NPL3 mRNA-binding protein, Candida albicans [A0A1D8PFV4]

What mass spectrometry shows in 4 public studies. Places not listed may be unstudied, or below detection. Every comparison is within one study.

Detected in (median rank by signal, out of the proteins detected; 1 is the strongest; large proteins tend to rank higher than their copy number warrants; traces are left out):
  cultured cells | no. 540 of 3600 (3 studies, 430 to 810)
  bone marrow-derived macrophages (Mus musculus with Candida albicans) | no. 2100 of 9300 (1 study)

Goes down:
  Candida albicans SC5314 cells | YNB-NAG vs YNB minimal medium | 2.5× (n=4)